== HSL1 Receptor-like protein kinase HSL1, Arabidopsis thaliana ==

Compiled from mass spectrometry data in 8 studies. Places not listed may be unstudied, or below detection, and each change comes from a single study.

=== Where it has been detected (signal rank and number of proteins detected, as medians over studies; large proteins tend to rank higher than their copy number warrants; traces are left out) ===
whole plant  no. 2300 of 10000 (1 study)
root  no. 3500 of 7600 (3 studies, 3200 to 4500)
seedling  no. 3000 of 5400 (2 studies)

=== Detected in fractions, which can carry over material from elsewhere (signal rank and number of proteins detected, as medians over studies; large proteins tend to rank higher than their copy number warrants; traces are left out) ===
root, plasma membrane  no. 1200 of 4800 (1 study)

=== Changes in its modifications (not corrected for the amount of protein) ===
K712 ubiquitination (K-ε-GG) (Q9SGP2): 10-day-old Arabidopsis thaliana seedlings; dexamethasone (10 µM, 6 h, VND7 induction) vs mock, in VND7-VP16-GR line: 1.9x lower (n=4)